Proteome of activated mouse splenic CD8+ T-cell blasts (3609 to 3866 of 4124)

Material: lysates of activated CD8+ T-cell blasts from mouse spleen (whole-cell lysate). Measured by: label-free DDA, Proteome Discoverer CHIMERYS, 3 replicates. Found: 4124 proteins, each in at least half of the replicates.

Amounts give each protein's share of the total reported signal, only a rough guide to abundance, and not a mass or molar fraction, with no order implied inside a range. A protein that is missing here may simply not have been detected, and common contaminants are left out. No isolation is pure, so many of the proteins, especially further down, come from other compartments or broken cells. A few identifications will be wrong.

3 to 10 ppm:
Gene	Description	Known location
Abcb7	Iron-sulfur clusters transporter ABCB7, mitochondrial	mitochondrion
Abcc4	ATP-binding cassette sub-family C member 4	basolateral cell membrane and apical cell membrane
Abhd17a	Alpha/beta hydrolase domain-containing protein 17A	cell membrane and endosome membrane
Acp5	Tartrate-resistant acid phosphatase type 5	lysosome
Acsl3	Fatty acid CoA ligase Acsl3	mitochondrion and peroxisome
Adcy7	Adenylate cyclase type 7	membrane
Adissp	Adipose-secreted signaling protein	secreted
Afg2a	ATPase family gene 2 protein homolog A	cytoplasm and mitochondrion
Ahcyl2	Putative adenosylhomocysteinase 3	cytoplasm and microsome
Alkbh7	Alpha-ketoglutarate-dependent dioxygenase alkB homolog 7, mitochondrial	mitochondrion
Angel2	Protein angel homolog 2	
Ap1s2	AP-1 complex subunit sigma-2	Golgi and cytoplasmic vesicle membrane
Arfgap1	ADP-ribosylation factor GTPase-activating protein 1	cytoplasm and Golgi
Arhgap19	Rho GTPase-activating protein 19	
Arhgef39	Rho guanine nucleotide exchange factor 39	cell membrane
Arih2	E3 ubiquitin-protein ligase ARIH2	nucleus and cytoplasm
Bcl11b	B-cell lymphoma/leukemia 11B	nucleus
Brd9	Bromodomain-containing protein 9	nucleus
Btbd1	BTB/POZ domain-containing protein 1	cytoplasm
Casp2	Caspase-2	
Ccdc9	Coiled-coil domain-containing protein 9	
Ccm2	Cerebral cavernous malformations protein 2 homolog	cytoplasm
Ccr7	C-C chemokine receptor type 7	cell membrane
Ccz1	Vacuolar fusion protein CCZ1 homolog	lysosome
Cd63	CD63 antigen	cell membrane and lysosome
Chid1	Chitinase domain-containing protein 1	secreted and lysosome
Chsy1	Chondroitin sulfate synthase 1	Golgi and secreted
Ciao2a	Cytosolic iron-sulfur assembly component 2A	cytoplasm
Cmtm6	CKLF-like MARVEL transmembrane domain-containing protein 6	cell membrane and early endosome membrane
Cnot10	CCR4-NOT transcription complex subunit 10	cytoplasm and nucleus
Cnot7	CCR4-NOT transcription complex subunit 7	nucleus and cytoplasm
Coil	Coilin	nucleus and cajal body
Cox6a1	Cytochrome c oxidase subunit 6A1, mitochondrial	mitochondrion
Crk	Adapter molecule crk	cytoplasm and cell membrane
Cyfip1	Cytoplasmic FMR1-interacting protein 1	cytoplasm and perinuclear region
Dctn4	Dynactin subunit 4	cytoplasm and cytoskeleton
Ddx55	ATP-dependent RNA helicase DDX55	nucleus and nucleoplasm
Dennd1b	DENN domain-containing protein 1B	cytoplasm and cytosol
Depdc1b	DEP domain-containing protein 1B	
Dhx58	ATP-dependent RNA helicase DHX58	cytoplasm
Dnaaf5	Dynein axonemal assembly factor 5	cytoplasm and cytoplasmic granule
Donson	Protein downstream neighbor of Son	nucleus
Ece1	Endothelin-converting enzyme 1	cell membrane
Eef1akmt4	EEF1A lysine methyltransferase 4	
Eif1ad	Probable RNA-binding protein EIF1AD	nucleus
Eif4e2	Eukaryotic translation initiation factor 4E type 2	cytoplasm and p-body
Elf1	ETS-related transcription factor Elf-1	nucleus
Elp6	Elongator complex protein 6	cytoplasm and nucleus
Entpd6	Ectonucleoside triphosphate diphosphohydrolase 6	Golgi and secreted
Epg5	Ectopic P granules protein 5 homolog	cytoplasm and perinuclear region
Ercc6l	DNA excision repair protein ERCC-6-like	chromosome and centromere
Erlin2	Erlin-2	endoplasmic reticulum
Ethe1	Persulfide dioxygenase ETHE1, mitochondrial	cytoplasm and nucleus
Exoc3	Exocyst complex component 3	cytoplasm and perinuclear region
Eya3	Protein phosphatase EYA3	cytoplasm and nucleus
Fnbp4	Formin-binding protein 4	
Galnt1	Polypeptide N-acetylgalactosaminyltransferase 1	Golgi and secreted
Galnt12	Polypeptide N-acetylgalactosaminyltransferase 12	Golgi
Gng5	Guanine nucleotide-binding protein G(I)/G(S)/G(O) subunit gamma-5	cell membrane
Golph3l	Golgi phosphoprotein 3-like	Golgi
H1-0	Histone H1.0	nucleus and chromosome
Havcr2	Hepatitis A virus cellular receptor 2 homolog	membrane and cell junction
Heatr6	HEAT repeat-containing protein 6	
Hectd3	E3 ubiquitin-protein ligase HECTD3	cytoplasm and perinuclear region
Helz2	3'-5' exoribonuclease HELZ2	cytoplasm
Hira	Protein HIRA	nucleus and pml body
Htra2	Serine protease HTRA2, mitochondrial	mitochondrion
Ice2	Little elongation complex subunit 2	nucleus
Il10rb	Interleukin-10 receptor subunit beta	membrane
Il15ra	Interleukin-15 receptor subunit alpha	membrane and nucleus
Il4r	Interleukin-4 receptor subunit alpha	cell membrane and secreted
Ints15	Integrator complex subunit 15	nucleus and chromosome
Ipo13	Importin-13	cytoplasm and nucleus
Irak4	Interleukin-1 receptor-associated kinase 4	cytoplasm
Irf2	Interferon regulatory factor 2	nucleus
Isoc2a	Isochorismatase domain-containing protein 2A	cytoplasm and nucleus
Itga2b	Integrin alpha-IIb	membrane
Jund	Transcription factor JunD	nucleus
Kat2a	Histone acetyltransferase KAT2A	nucleus and chromosome
Kdm8	Bifunctional peptidase and arginyl-hydroxylase JMJD5	nucleus and chromosome
Ktn1	Kinectin	endoplasmic reticulum
Kyat3	Kynurenine--oxoglutarate transaminase 3	
L1cam	Neural cell adhesion molecule L1	cell membrane and cell projection
Ldb1	LIM domain-binding protein 1	nucleus
Lgals9	Galectin-9	cytoplasm and nucleus
Lipe	Hormone-sensitive lipase	cell membrane and membrane
Lmf2	Lipase maturation factor 2	endoplasmic reticulum
Lsm1	U6 snRNA-associated Sm-like protein LSm1	cytoplasm and p-body
Ly6e	Lymphocyte antigen 6E	cell membrane
Mcm3ap	Germinal-center associated nuclear protein	cytoplasm and nucleus
Mdc1	Mediator of DNA damage checkpoint protein 1	nucleus and chromosome
Med15	Mediator of RNA polymerase II transcription subunit 15	cytoplasm and nucleus
Mettl26	Methyltransferase-like 26	
Mettl5	rRNA N(6)-adenosine-methyltransferase METTL5	nucleus and presynapse
Micu1	Calcium uptake protein 1, mitochondrial	mitochondrion
Mitd1	MIT domain-containing protein 1	late endosome membrane and midbody
Mrps35	Small ribosomal subunit protein mS35	mitochondrion
Msi2	RNA-binding protein Musashi homolog 2	cytoplasm
Nbn	Nibrin	nucleus and chromosome
Ncaph2	Condensin-2 complex subunit H2	nucleus
Ndc1	Nucleoporin NDC1	nucleus and nuclear pore complex
Ndufa2	NADH dehydrogenase [ubiquinone] 1 alpha subcomplex subunit 2	mitochondrion
Niban2	Protein Niban 2	cytoplasm and cytosol
Nit1	Deaminated glutathione amidase	mitochondrion and cytoplasm
Nnt	NAD(P) transhydrogenase, mitochondrial	mitochondrion
Nsd2	Histone-lysine N-methyltransferase NSD2	nucleus and chromosome
Nucks1	Nuclear ubiquitous casein and cyclin-dependent kinase substrate 1	nucleus and chromosome
Odr4	Protein odr-4 homolog	membrane
Orc6	Origin recognition complex subunit 6	nucleus
Paip2b	Polyadenylate-binding protein-interacting protein 2B	
Pcnt	Pericentrin	cytoplasm and cytoskeleton
Pde7a	High affinity 3',5'-cyclic-AMP phosphodiesterase 7A	cytoplasm and cytosol
Phf10	PHD finger protein 10	nucleus
Pitpnc1	Cytoplasmic phosphatidylinositol transfer protein 1	cytoplasm and nucleus
Polr2i	DNA-directed RNA polymerase II subunit RPB9	nucleus and nucleolus
Ppa2	Inorganic pyrophosphatase 2, mitochondrial	mitochondrion
Ppic	Peptidyl-prolyl cis-trans isomerase C	cytoplasm
Ppif	Peptidyl-prolyl cis-trans isomerase F, mitochondrial	mitochondrion
Ppp1r12c	Protein phosphatase 1 regulatory subunit 12C	cytoplasm and cytoskeleton
Pptc7	Protein phosphatase PTC7 homolog	mitochondrion
Prkdc	DNA-dependent protein kinase catalytic subunit	nucleus and nucleolus
Pwwp3a	PWWP domain-containing DNA repair factor 3A	nucleus
Q8C5K5	Uncharacterized protein CXorf38 homolog	
Rab11a	Ras-related protein Rab-11A	cell membrane and endosome membrane
Rab24	Ras-related protein Rab-24	cytoplasm and cytosol
Rab33b	Ras-related protein Rab-33B	Golgi and preautophagosomal structure membrane
Rabepk	Rab9 effector protein with kelch motifs	cytoplasm and endosome membrane
Ranbp6	Ran-binding protein 6	cytoplasm and nucleus
Rbl2	Retinoblastoma-like protein 2	nucleus
Rexo4	RNA exonuclease 4	nucleus and nucleolus
Rgs3	Regulator of G-protein signaling 3	cytoplasm and cell membrane
Rhot1	Mitochondrial Rho GTPase 1	mitochondrion
Rnf31	E3 ubiquitin-protein ligase RNF31	cytoplasm
Rock2	Rho-associated protein kinase 2	cytoplasm and cell membrane
Rpp14	Ribonuclease P protein subunit p14	nucleus and nucleolus
Rps19bp1	Active regulator of SIRT1	nucleus and nucleolus
Scrn2	Secernin-2	
Selenos	Selenoprotein S	endoplasmic reticulum and cytoplasm
Sergef	Secretion-regulating guanine nucleotide exchange factor	cytoplasm and nucleus
Serpinb1a	Leukocyte elastase inhibitor A	secreted and cytoplasm
Slc25a17	Peroxisomal membrane protein PMP34	cytoplasm and peroxisome
Slc35b2	Adenosine 3'-phospho 5'-phosphosulfate transporter 1	Golgi
Slc9a1	Sodium/hydrogen exchanger 1	cell membrane and basolateral cell membrane
Slc9a6	Sodium/hydrogen exchanger 6	endosome membrane and recycling endosome membrane
Smg9	Nonsense-mediated mRNA decay factor SMG9	
Snrnp35	U11/U12 small nuclear ribonucleoprotein 35 kDa protein	nucleus
Spg21	Maspardin	cytoplasm
Ssbp3	Single-stranded DNA-binding protein 3	nucleus
Steep1	STING ER exit protein	cytoplasm and endoplasmic reticulum
Stn1	CST complex subunit STN1	nucleus and chromosome
Stx18	Syntaxin-18	endoplasmic reticulum and Golgi
Sugp1	SURP and G-patch domain-containing protein 1	nucleus
Supv3l1	ATP-dependent RNA helicase SUPV3L1, mitochondrial	nucleus and mitochondrion
Susd3	Sushi domain-containing protein 3	cell membrane
Suv39h1	Histone-lysine N-methyltransferase SUV39H1	nucleus and nucleoplasm
Syvn1	E3 ubiquitin-protein ligase synoviolin	endoplasmic reticulum
Taok2	Serine/threonine-protein kinase TAO2	cytoplasmic vesicle membrane and cytoplasm
Tapbpl	Tapasin-related protein	cell membrane and endoplasmic reticulum
Tarbp1	tRNA (guanosine(18)-2'-O)-methyltransferase TARBP1	
Tax1bp1	Tax1-binding protein 1 homolog	cytoplasm and mitochondrion
Tbcc	Tubulin-specific chaperone C	cytoplasm
Tbp	TATA-box-binding protein	nucleus
Tdrd3	Tudor domain-containing protein 3	cytoplasm and nucleus
Tgm2	Protein-glutamine gamma-glutamyltransferase 2	cytoplasm and cytosol
Thbs1	Thrombospondin-1	secreted and cell surface
Timm17a	Mitochondrial import inner membrane translocase subunit Tim17-A	mitochondrion
Timm8b	Mitochondrial import inner membrane translocase subunit Tim8 B	mitochondrion
Tmem165	Putative divalent cation/proton antiporter TMEM165	Golgi
Top3b	DNA topoisomerase 3-beta-1	
Trappc11	Trafficking protein particle complex subunit 11	Golgi
Trappc3	Trafficking protein particle complex subunit 3	Golgi and endoplasmic reticulum
Trmt44	Probable tRNA (uracil-O(2)-)-methyltransferase	cytoplasm
Trp53i11	Tumor protein p53-inducible protein 11	membrane
Tspan3	Tetraspanin-3	membrane
Tubb2b	Tubulin beta-2B chain	cytoplasm and cytoskeleton
Ubac2	Ubiquitin-associated domain-containing protein 2	endoplasmic reticulum
Use1	Vesicle transport protein USE1	endoplasmic reticulum
Vkorc1l1	Vitamin K epoxide reductase complex subunit 1-like protein 1	endoplasmic reticulum
Vma22	Vacuolar ATPase assembly protein VMA22	endosome and lysosome
Vrk3	Serine/threonine-protein kinase VRK3	nucleus and cytoplasm
Washc4	WASH complex subunit 4	early endosome
Wbp2	WW domain-binding protein 2	cytoplasm and nucleus
Wdr45b	WD repeat domain phosphoinositide-interacting protein 3	preautophagosomal structure and lysosome
Xpr1	Solute carrier family 53 member 1	cell membrane
Ylpm1	YLP motif-containing protein 1	nucleus
Zfx	Zinc finger X-chromosomal protein	nucleus

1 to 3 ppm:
Symbol	Description	Known location
Aasdhppt	L-aminoadipate-semialdehyde dehydrogenase-phosphopantetheinyl transferase	cytoplasm and cytosol
Abca2	ATP-binding cassette sub-family A member 2	endosome membrane and lysosome
Adam19	Disintegrin and metalloproteinase domain-containing protein 19	membrane
Ammecr1	Nuclear protein AMMECR1	nucleus
Arhgef3	Rho guanine nucleotide exchange factor 3	cytoplasm
Aspscr1	Tether containing UBX domain for GLUT4	endomembrane system and endoplasmic reticulum
Atp13a3	Polyamine-transporting ATPase 13A3	recycling endosome membrane and early endosome membrane
Atp6ap2	Renin receptor	endoplasmic reticulum and lysosome
Bkgd	Ester hydrolase C11orf54 homolog	nucleus and cytoplasm
Brk1	Protein BRICK1	cytoplasm and cytoskeleton
Camk2g	Calcium/calmodulin-dependent protein kinase type II subunit gamma	sarcoplasmic reticulum membrane
Cd38	ADP-ribosyl cyclase/cyclic ADP-ribose hydrolase 1	membrane
Cd86	T-lymphocyte activation antigen CD86	cell membrane
Cog4	Conserved oligomeric Golgi complex subunit 4	cytoplasm and cytosol
Commd10	COMM domain-containing protein 10	cytoplasm and nucleus
Creg1	Protein CREG1	secreted
Crtap	Cartilage-associated protein	secreted and extracellular space
Csnk1d	Casein kinase I isoform delta	cytoplasm and nucleus
Daxx	Death domain-associated protein 6	cytoplasm and nucleus
Dhx34	Probable ATP-dependent RNA helicase DHX34	
Eif4g3	Eukaryotic translation initiation factor 4 gamma 3	
Eps8	Epidermal growth factor receptor kinase substrate 8	cytoplasm and cell cortex
Evi2a	Protein EVI2A	membrane
Fam118a	Protein FAM118A	membrane
Fam177a1	Protein FAM177A1	
Fpgs	Folylpolyglutamate synthase, mitochondrial	mitochondrion and cytoplasm
Gatb	Glutamyl-tRNA(Gln) amidotransferase subunit B, mitochondrial	mitochondrion
Gpbp1	Vasculin	nucleus
Gramd4	GRAM domain-containing protein 4	mitochondrion and endoplasmic reticulum
Gtf2h2	General transcription factor IIH subunit 2	nucleus
Gzme	Granzyme E	cytolytic granule
Il3ra	Interleukin-3 receptor subunit alpha	cell membrane and endomembrane system
Irf2bpl	Probable E3 ubiquitin-protein ligase IRF2BPL	nucleus
Maea	E3 ubiquitin-protein transferase MAEA	cytoplasm and nucleus
Map3k1	Mitogen-activated protein kinase kinase kinase 1	
Mpst	3-mercaptopyruvate sulfurtransferase	cytoplasm and mitochondrion
Mrfap1	MORF4 family-associated protein 1	nucleus and cytoplasm
Mrtfb	Myocardin-related transcription factor B	nucleus
Ncf1	Neutrophil cytosol factor 1	cytoplasm and cytosol
Ndfip1	NEDD4 family-interacting protein 1	endosome membrane and Golgi
Nr4a3	Nuclear receptor subfamily 4 group A member 3	nucleus
Nt5dc3	5'-nucleotidase domain-containing protein 3	
Polr1g	DNA-directed RNA polymerase I subunit RPA34	nucleus and nucleolus
Ppp4r1	Serine/threonine-protein phosphatase 4 regulatory subunit 1	
Pqbp1	Polyglutamine-binding protein 1	nucleus and cytoplasmic granule
Psen1	Presenilin-1	endoplasmic reticulum and Golgi
Ptgr2	Prostaglandin reductase 2	cytoplasm
Rcn2	Reticulocalbin-2	endoplasmic reticulum
Rmdn3	Regulator of microtubule dynamics protein 3	mitochondrion and cytoplasm
Rnf126	E3 ubiquitin-protein ligase RNF126	cytoplasm and nucleus
Rprd2	Regulation of nuclear pre-mRNA domain-containing protein 2	
Rspry1	RING finger and SPRY domain-containing protein 1	secreted
Rwdd4	RWD domain-containing protein 4	
Sdhaf2	Succinate dehydrogenase assembly factor 2, mitochondrial	mitochondrion
Slc35f2	Solute carrier family 35 member F2	membrane
Smad4	Mothers against decapentaplegic homolog 4	cytoplasm and nucleus
Spryd4	SPRY domain-containing protein 4	
St3gal1	CMP-N-acetylneuraminate-beta-galactosamide-alpha-2,3-sialyltransferase 1	Golgi and secreted
Stx2	Syntaxin-2	membrane
Swap70	Switch-associated protein 70	cytoplasm and cell membrane
Sytl2	Synaptotagmin-like protein 2	melanosome membrane and cell membrane
Taf9	Transcription initiation factor TFIID subunit 9	nucleus
Tia1	Cytotoxic granule associated RNA binding protein TIA1	nucleus and cytoplasm
Tmx2	Thioredoxin-related transmembrane protein 2	endoplasmic reticulum and mitochondrion
Ttc39c	Tetratricopeptide repeat protein 39C	
Tubgcp3	Gamma-tubulin complex component 3	cytoplasm and cytoskeleton
Ube2j1	Ubiquitin-conjugating enzyme E2 J1	endoplasmic reticulum
Ubqln2	Ubiquilin-2	cytoplasm and nucleus
Ufsp2	Ufm1-specific protease 2	endoplasmic reticulum and cytoplasm
Usp34	Ubiquitin carboxyl-terminal hydrolase 34	
Uxs1	UDP-glucuronic acid decarboxylase 1	Golgi
Znhit6	Box C/D snoRNA protein 1	